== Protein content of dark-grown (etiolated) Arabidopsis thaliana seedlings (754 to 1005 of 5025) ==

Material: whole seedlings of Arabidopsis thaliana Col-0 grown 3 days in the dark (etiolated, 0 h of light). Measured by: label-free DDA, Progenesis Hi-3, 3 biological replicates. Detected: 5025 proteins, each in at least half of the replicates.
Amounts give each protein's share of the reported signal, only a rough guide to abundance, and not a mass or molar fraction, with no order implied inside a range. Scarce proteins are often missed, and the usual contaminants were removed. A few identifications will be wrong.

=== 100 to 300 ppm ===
gene,description
2ODDC23.1/2ODDC23.3,Homoarginine-6-hydroxylase 2-ODD-C23.1
ABCG36/ABCG29/ABCG40/…,ABC transporter G family member 36
ACLA-1,ATP-citrate synthase alpha chain protein 1
ACR11,ACT domain-containing protein ACR11
AER,NADPH-dependent oxidoreductase 2-alkenal reductase
ALAAT1,"Alanine aminotransferase 1, mitochondrial"
ALATS,Alanine--tRNA ligase
ALDH5F1,"Succinate-semialdehyde dehydrogenase, mitochondrial"
ALDH6B2,"Methylmalonate-semialdehyde dehydrogenase [acylating], mitochondrial"
ANN4,Annexin D4
AOC4,"Allene oxide cyclase 4, chloroplastic"
APP1,Aminopeptidase P1
APS1,"Glucose-1-phosphate adenylyltransferase small subunit, chloroplastic"
ARD3,Acireductone dioxygenase 3
ASPG1,Protein ASPARTIC PROTEASE IN GUARD CELL 1
At1g01800,NAD(P)-binding Rossmann-fold superfamily protein
At1g07660,Histone H4
At1g09620,"Leucine--tRNA ligase, cytoplasmic"
At1g10590,At1g10590/F20B24_1
At1g12800,Uncharacterized protein At1g12800
AT1G16850.1,
At1g21080,At1g21080/T22I11_9
At1g23100,Protein groES
At1g24360,"3-oxoacyl-[acyl-carrier-protein] reductase, chloroplastic"
At1g29090,Uncharacterized protein
At1g29350,RNA polymerase II degradation factor-like protein (DUF1296)
At1g29470/At3g51070,Probable methyltransferase PMT24
At1g29880,"Glycine--tRNA ligase, mitochondrial 1"
At1g32160,At1g32160/F3C3_6
At1g41830,AT1G41830 protein
At1g50380,Prolyl endopeptidase
At1g58270,Expressed protein
At1g62780,"Dimethylallyl, adenosine tRNA methylthiotransferase"
At1g65270,ER membrane protein complex subunit 10
At1g67280,"Probable lactoylglutathione lyase, chloroplastic"
At1g69510,cAMP-regulated phosphoprotein 19-related protein
At2g23110,At2g23110
At2g33220/MEE4,NADH dehydrogenase [ubiquinone] 1 alpha subcomplex subunit 13-B
At2g34040,Apoptosis inhibitory protein 5 (API5)
At2g34585,Outer envelope membrane protein 7
At2g35010,"Thioredoxin O1, mitochondrial"
At2g35040,MGS-like domain-containing protein
At2g36580,Pyruvate kinase
At2g40290,Eukaryotic translation initiation factor 2 subunit alpha homolog
At2g44640,Expressed protein
At2g44920,"Thylakoid lumenal 15 kDa protein 1, chloroplastic"
At2g46140,Desiccation-related protein At2g46140
At2g46540,At2g46540/F11C10.23
At3g11400,Eukaryotic translation initiation factor 3 subunit like protein
At3g11880,AT3g11880/F26K24_17
At3g12050,Uncharacterized protein At3g12050
At3g15360,"Thioredoxin M4, chloroplastic"
At3g26450,"Major latex protein, putative"
At3g26720,Alpha-mannosidase At3g26720
At3g47070,Uncharacterized protein At3g47070
At3g48460,GDSL esterase/lipase At3g48460
At3g52990,Pyruvate kinase
At3g56130,Lipoyl-binding domain-containing protein
At3g56460,Enoyl reductase (ER) domain-containing protein
At3g62120,"Proline--tRNA ligase, cytoplasmic"
At3g62360,Uncharacterized protein At3g62360
At4g02580,"NADH dehydrogenase [ubiquinone] flavoprotein 2, mitochondrial"
At4g09040,Uncharacterized protein AT4g09040
At4g13180,Uncharacterized protein
At4g17830,Acetylornithine deacetylase
At4g29690,At4g29690
At4g31340,Uncharacterized protein At4g31340
At4g36190,At4g36190
At4g39680,SAP domain-containing protein
At5g01670,At5g01670
At5g07030,Peptidase A1 domain-containing protein
At5g07340,Calnexin homolog 2
At5g08530,"NADH dehydrogenase [ubiquinone] flavoprotein 1, mitochondrial"
AT5G14030.1,
At5g14240,Uncharacterized protein At5g14240
At5g14260,Uncharacterized protein At5g14260
At5g16730/At3g02930,"WEB family protein At5g16730, chloroplastic"
AT5G17710.1,
At5g19440,NAD-dependent epimerase/dehydratase domain-containing protein
AT5G19820.1,
At5g23830,MD-2-related lipid-recognition domain-containing protein
At5g27470,"Serine--tRNA ligase, cytoplasmic"
At5g28840,"GDP-mannose 3,5-epimerase"
AT5G44020.1,
At5g53140,Probable protein phosphatase 2C 76
At5g66530,glucose-6-phosphate 1-epimerase
AT5G66920.1,
ATS1,"Glycerol-3-phosphate acyltransferase, chloroplastic"
AUXI1,Auxilin-related protein 1
BFRUCT4,"Acid beta-fructofuranosidase 4, vacuolar"
BGAL10,Beta-galactosidase 10
BOB1/BOB2,Protein BOBBER 1
CAD5,Cinnamyl alcohol dehydrogenase 5
CAS,"Calcium sensing receptor, chloroplastic"
CBR1,NADH--cytochrome b5 reductase 1
CBSX1,"CBS domain-containing protein CBSX1, chloroplastic"
CCT1,T-complex protein 1 subunit alpha
CCT6B,T-complex protein 1 subunit zeta 2
CCT7,T-complex protein 1 subunit eta
ChlADR1,"NADPH-dependent aldehyde reductase 1, chloroplastic"
CHLI1,"Magnesium-chelatase subunit ChlI-1, chloroplastic"
CPK3,Calcium-dependent protein kinase 3
CYC1-1,"Cytochrome c1 1, heme protein, mitochondrial"
CYC1-2,"Cytochrome c1 2, heme protein, mitochondrial"
CYP20-1,Peptidyl-prolyl cis-trans isomerase CYP20-1
CYSC1,"Bifunctional L-3-cyanoalanine synthase/cysteine synthase C1, mitochondrial"
CYTC-1,Cytochrome c-1
DCP5,Protein decapping 5
DHAR2,Glutathione S-transferase DHAR2
DOX1,Alpha-dioxygenase 1
DRT100,DNA damage-repair/toleration protein DRT100
DXR,"1-deoxy-D-xylulose 5-phosphate reductoisomerase, chloroplastic"
EMB3003,"Dihydrolipoyllysine-residue acetyltransferase component 5 of pyruvate dehydrogenase complex, chloroplastic"
ENO1,"Enolase 1, chloroplastic"
ERD15,Protein EARLY RESPONSIVE TO DEHYDRATION 15
FBA1,"Fructose-bisphosphate aldolase 1, chloroplastic"
FKBP12,Peptidyl-prolyl cis-trans isomerase FKBP12
FLA13,Fasciclin-like arabinogalactan protein 13
FLR1,Leucine-rich repeat protein FLOR 1
GAL1,Galactokinase
GAMMACA2,"Gamma carbonic anhydrase 2, mitochondrial"
GAMMACAL1,"Gamma carbonic anhydrase-like 1, mitochondrial"
GGAT1,Glutamate--glyoxylate aminotransferase 1
GH3.15,Indole-3-acetic acid-amido synthetase GH3.15
GLDP1,"Glycine dehydrogenase (decarboxylating) 1, mitochondrial"
GLDP2,"Glycine dehydrogenase (decarboxylating) 2, mitochondrial"
GLO2,Glycolate oxidase 2
GLY3,"Persulfide dioxygenase ETHE1 homolog, mitochondrial"
GLYK,"D-glycerate 3-kinase, chloroplastic"
GLYR1,Glyoxylate/succinic semialdehyde reductase 1
GRXS15,"Monothiol glutaredoxin-S15, mitochondrial"
GSA1,"Glutamate-1-semialdehyde 2,1-aminomutase 1, chloroplastic"
GSTF2,Glutathione S-transferase F2
HACL,2-hydroxyacyl-CoA lyase
HEXO1,Beta-hexosaminidase 1
HO1,"Heme oxygenase 1, chloroplastic"
HOP2,Hsp70-Hsp90 organizing protein 2
IDH6,"Isocitrate dehydrogenase [NAD] catalytic subunit 6, mitochondrial"
IIL1,"3-isopropylmalate dehydratase large subunit, chloroplastic"
IQD32,Protein IQ-DOMAIN 32
JAL4,Jacalin-related lectin 4
KAB1,Probable voltage-gated potassium channel subunit beta
KAS1,"3-oxoacyl-[acyl-carrier-protein] synthase I, chloroplastic"
KTI5,Kunitz trypsin inhibitor 5
LEA7,Late embryogenesis abundant protein 7
LEC,Lectin-like protein LEC
LIL3.2,"Light-harvesting complex-like protein 3 isotype 2, chloroplastic"
LOG8,Cytokinin riboside 5'-monophosphate phosphoribohydrolase LOG8
LRX5,Leucine-rich repeat extensin-like protein 5
LTA2,"Dihydrolipoyllysine-residue acetyltransferase component 4 of pyruvate dehydrogenase complex, chloroplastic"
LTD,Protein LHCP TRANSLOCATION DEFECT
MBD10,Methyl-CpG-binding domain-containing protein 10
MDH2,"Malate dehydrogenase 2, cytoplasmic"
MRSA2,Peptide methionine sulfoxide reductase A2
MSBP2,Membrane steroid-binding protein 2
MSI4,WD-40 repeat-containing protein MSI4
MSR4,"Peptide methionine sulfoxide reductase A4, chloroplastic"
MSRB2,"Peptide methionine sulfoxide reductase B2, chloroplastic"
MSRB9,Peptide methionine sulfoxide reductase B9
MT-CYB,Cytochrome b
MVD1,"Diphosphomevalonate decarboxylase MVD1, peroxisomal"
NAD-ME1,"NAD-dependent malic enzyme 1, mitochondrial"
NAD9,NADH dehydrogenase [ubiquinone] iron-sulfur protein 3
NAGLU,Alpha-N-acetylglucosaminidase
NAP1;1,Nucleosome assembly protein 1;1
NAP1;3,Nucleosome assembly protein 1;3
NDPK2,"Nucleoside diphosphate kinase II, chloroplastic"
NIR1,"Ferredoxin--nitrite reductase, chloroplastic"
NIT2,Nitrilase 2
NMT1,Glycylpeptide N-tetradecanoyltransferase 1
NTF2B,Nuclear transport factor 2B
NUCL1,Nucleolin 1
OASC,"Cysteine synthase, mitochondrial"
OMT1,Flavone 3'-O-methyltransferase 1
OOP,"Organellar oligopeptidase A, chloroplastic/mitochondrial"
OST3B,Probable dolichyl-diphosphooligosaccharide--protein glycosyltransferase subunit 3B
PAB1,Proteasome subunit alpha type-2-A
PAL1,Phenylalanine ammonia-lyase 1
PAP3,"Probable plastid-lipid-associated protein 3, chloroplastic"
PER57,Peroxidase 57
PER72,Peroxidase 72
PFD5,Prefoldin subunit 5
PGL3,"6-phosphogluconolactonase 3, chloroplastic"
PKP1,"Plastidial pyruvate kinase 1, chloroplastic"
PMD2,Peroxisomal and mitochondrial division factor 2
PMDH2,"Malate dehydrogenase 2, peroxisomal"
PMM,Phosphomannomutase
PNSL5,"Photosynthetic NDH subunit of lumenal location 5, chloroplastic"
PPC1,Phosphoenolpyruvate carboxylase 1
PPC3,Phosphoenolpyruvate carboxylase 3
PPC3-1.2,Probable protein phosphatase 2C 20
PPDK,"Pyruvate, phosphate dikinase 1, chloroplastic"
psaB,Photosystem I P700 chlorophyll a apoprotein A2
PSAT2,"Phosphoserine aminotransferase 2, chloroplastic"
psbB,Photosystem II CP47 reaction center protein
psbD,Photosystem II D2 protein
PSBQ2,"Oxygen-evolving enhancer protein 3-2, chloroplastic"
PUMP1,Mitochondrial uncoupling protein 1
PYRE-F/At1g12775,Uridine 5'-monophosphate synthase
QCR9,"Cytochrome b-c1 complex subunit 9, mitochondrial"
RABA1B/RABA1I,Ras-related protein RABA1b
RABG3F,Ras-related protein RABG3f
RABH1B/RABH1D/RABH1C,Ras-related protein RABH1b
RBCS-1B,"Ribulose bisphosphate carboxylase small subunit 1B, chloroplastic"
REC1,Protein REDUCED CHLOROPLAST COVERAGE 1
RFS6,Probable galactinol--sucrose galactosyltransferase 6
RPE,"Ribulose-5-phosphate-3-epimerase, chloroplastic"
RPL19A,Large ribosomal subunit protein eL19x
RPL26A,Large ribosomal subunit protein uL24z
RPL30A,Large ribosomal subunit protein eL30z
RPL4A,Large ribosomal subunit protein uL4z
RPL6A,Large ribosomal subunit protein eL6z
RPL7AA,Large ribosomal subunit protein eL8z
RPN12A,26S proteasome non-ATPase regulatory subunit 8 homolog A
RPN5A/RPN5B,26S proteasome non-ATPase regulatory subunit 12 homolog A
RPN9A,26S proteasome non-ATPase regulatory subunit 13 homolog A
RPS10A,Small ribosomal subunit protein eS10z
RPS16-1,Small ribosomal subunit protein bS16cy
RPS16B,Small ribosomal subunit protein uS9y
RPS17B,Small ribosomal subunit protein eS17y
RPS2A/RPS2B/RPS2D,Small ribosomal subunit protein uS5z
RPS6B/RPS6A,Small ribosomal subunit protein eS6y
RPS7C,Small ribosomal subunit protein eS7x
RPT1A/RPT1B,26S proteasome regulatory subunit 7 homolog A
RPT6B,26S proteasome regulatory subunit 8 homolog B
RTNLB1,Reticulon-like protein B1
SBT1.8,Subtilisin-like protease SBT1.8
SCPL34,Serine carboxypeptidase-like 34
SDH6,"Succinate dehydrogenase subunit 6, mitochondrial"
SOT12,Cytosolic sulfotransferase 12
SPDSYN2,Spermidine synthase 2
STIC2,"Nucleoid-associated protein At2g24020, chloroplastic"
STR1,"Thiosulfate/3-mercaptopyruvate sulfurtransferase 1, mitochondrial"
STR4,"Rhodanese-like domain-containing protein 4, chloroplastic"
SUMO1,Small ubiquitin-related modifier 1
TIF3A1,Eukaryotic translation initiation factor 3 subunit A
TIF3H1,Eukaryotic translation initiation factor 3 subunit H
TIG,"Trigger factor-like protein TIG, Chloroplastic"
TIP3-2/TIP3-1,Probable aquaporin TIP3-2
TKL-2,"Transketolase-2, chloroplastic"
TMN12,Transmembrane 9 superfamily member 12
TOC75-3,"Protein TOC75-3, chloroplastic"
TOM5,Mitochondrial import receptor subunit TOM5 homolog
TS1/TS2,"Threonine synthase 1, chloroplastic"
UP3,Stress-response A/B barrel domain-containing protein UP3
UXS3,UDP-glucuronic acid decarboxylase 3
VDAC2,Mitochondrial outer membrane protein porin 2
VIPP1,"Membrane-associated protein VIPP1, chloroplastic"
VLN4/VLN5,Villin-4
VSR4/VSR3,Vacuolar-sorting receptor 4
XTH17,Probable xyloglucan endotransglucosylase/hydrolase protein 17
YchF1,Obg-like ATPase 1